Intermembrane lipid transfer protein VPS13B (Vps13b), Mus musculus [Q80TY5]

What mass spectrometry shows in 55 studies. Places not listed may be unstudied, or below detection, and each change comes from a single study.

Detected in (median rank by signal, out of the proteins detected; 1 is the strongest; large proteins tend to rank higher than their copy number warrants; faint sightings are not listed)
cortical GFP-negative cells — rank 480 of 4700 (1 study)
small intestine — rank 1200 of 6900 (1 study)
kidney — rank 2200 of 7400 (5 studies, 1100 to 4900)
MIN6 cells — rank 2600 of 8300 (1 study)
testis — rank 2700 of 8400 (3 studies, 2000 to 4700)
ovary — rank 2800 of 7900 (1 study)
colon epithelial cells — rank 2800 of 7300 (2 studies, 1600 to 4000)
naive CD4+ T cells — rank 2100 of 3800 (1 study)
round spermatids — rank 2900 of 7000 (1 study)
B cells — rank 3100 of 7500 (1 study)
Th17 cells — rank 3100 of 6000 (1 study)
immortalized bone marrow-derived macrophages — rank 2900 of 5100 (1 study)
NSC-34 cells — rank 3400 of 6300 (1 study)
spermatocytes — rank 3800 of 7000 (1 study)
Paneth cells (Mus musculus with Salmonella enterica) — rank 3100 of 4600 (1 study)
glomeruli — rank 4500 of 9700 (1 study)
pancreatic islets — rank 4200 of 8400 (3 studies, 3700 to 5200)
Paneth cells — rank 3200 of 4600 (1 study)
colon epithelium (Mus musculus with Citrobacter rodentium) — rank 3700 of 6300 (1 study)
activated B cells — rank 4200 of 7800 (2 studies, 3700 to 4600)
hepatoma cells — rank 4600 of 8600 (1 study)
blood myeloid cells — rank 3900 of 6000 (1 study)
N9 microglia — rank 4000 of 6300 (1 study)
cortical astrocytes — rank 4000 of 6500 (1 study)
spermatogonia — rank 4300 of 7300 (1 study)
liver — rank 4200 of 7000 (8 studies, middle half 1800 to 5100)
spinal cord macrophages — rank 4700 of 8400 (1 study)
pancreas — rank 4600 of 7900 (1 study)
somites — rank 4500 of 7500 (1 study)
Th2 cells — rank 4400 of 7200 (1 study)
mini-oocytes — rank 4100 of 6000 (1 study)
microglia — rank 4600 of 7400 (1 study)
blood progenitor cells — rank 4900 of 8300 (1 study)
primary neurons — rank 5200 of 9200 (1 study)
Hepa 1-6 cells — rank 4900 of 7800 (1 study)
anterior presomitic mesoderm — rank 4900 of 7500 (1 study)
cortex — rank 4600 of 6700 (1 study)
posterior presomitic mesoderm — rank 4800 of 7400 (1 study)
cortical neurons — rank 5300 of 8600 (1 study)
bone marrow-derived macrophages — rank 5100 of 7800 (1 study)
CD4+ T cells — rank 4900 of 7100 (1 study)

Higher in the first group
decellularized extracellular matrix of colon from mice | DSS colitis day 38 vs healthy | 2.9× (n=5)
oocytes isolated from mouse ovaries | postnatal day 5 vs day 2 | 390× (n=6)
RAW264.7-Dox-Cas9 mouse macrophage cells with Cas9 induced by doxycycline | Psmb7 knockout vs ROSA control knockout, untreated | 2× (n=3)
RAW264.7-Dox-Cas9 mouse macrophage cells with Cas9 induced by doxycycline | Psmb7 knockout vs ROSA control knockout, both stimulated with LPS | 1.5× (n=3)
sorted male germ cells from mouse testis | zygotene vs leptotene spermatocytes | 2× (n=3)

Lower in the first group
CD19+ B cells sorted from lymph nodes of adult C57BL/6 mice | LPS and IL-4 (24 h) vs naive | 2.8× (n=3)
brain of C57BL/6J mice | 4 weeks vs 1 week of age | 1.6× (n=9)
46C mouse embryonic stem cells | 2i + LIF medium vs serum + LIF medium | 1.5× (n=2)
MutuDC dendritic cell line from mouse | CpG vs mock | 2.4× (n=3)

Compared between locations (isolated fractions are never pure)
Mus musculus synaptic membranes | cerebellum vs hippocampus, males | 2.1× lower (n=4)

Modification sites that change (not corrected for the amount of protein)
S3025 phosphorylation (Q80TY5): mouse Ba/F3 pro-B cells expressing JAK2 V617F | Ybx1 shRNA knockdown vs non-targeting shRNA | 1.8× lower (n=4)
S998 phosphorylation (UID96957): mouse IB10 embryonic stem cells | 1 Gy X-rays vs unirradiated, 5 min after irradiation | 2× lower (n=6)
S998 and/or S1001 phosphorylation (Q80TY5): mouse 3T3-L1 adipocytes differentiated in culture | chronic insulin vs untreated, both insulin-stimulated | 2× lower (n=4)
S998 and/or S1001 phosphorylation (Q80TY5): mouse Ba/F3 pro-B cells expressing JAK2 | EPO vs untreated, wild-type JAK2 | 2.4× lower (n=4)
S998 and/or S1001 phosphorylation (Q80TY5): mouse Ba/F3 pro-B cells expressing JAK2 | ruxolitinib and EPO vs EPO alone, wild-type JAK2 | 2.7× higher (n=4)
T1024 and/or T1026 phosphorylation (Q80TY5): mouse Ba/F3 pro-B cells expressing JAK2 | ruxolitinib and EPO vs EPO alone, wild-type JAK2 | 2.3× higher (n=4)
Y1015 phosphotyrosine (Q80TY5): mouse NMuMG mammary epithelial cells stably expressing the indicated construct | Fgfr2 lacking exon 18 vs full-length Fgfr2 | 4.2× lower (n=3)
Y1762 phosphotyrosine (Q80TY5): mouse NMuMG mammary epithelial cells stably expressing the indicated construct | Fgfr2 lacking exon 18 vs full-length Fgfr2 | 2× lower (n=3)
Y1785 phosphotyrosine (Q80TY5): mouse NMuMG mammary epithelial cells stably expressing the indicated construct | Fgfr2 lacking exon 18 vs full-length Fgfr2 | 2.7× lower (n=3)
Y2722 phosphotyrosine (Q80TY5): mouse NMuMG mammary epithelial cells stably expressing the indicated construct | Fgfr2 lacking exon 18 vs full-length Fgfr2 | 2.8× lower (n=3)
Y412 phosphotyrosine (Q80TY5): mouse NMuMG mammary epithelial cells stably expressing the indicated construct | Fgfr2 lacking exon 18 vs full-length Fgfr2 | 2.1× lower (n=3)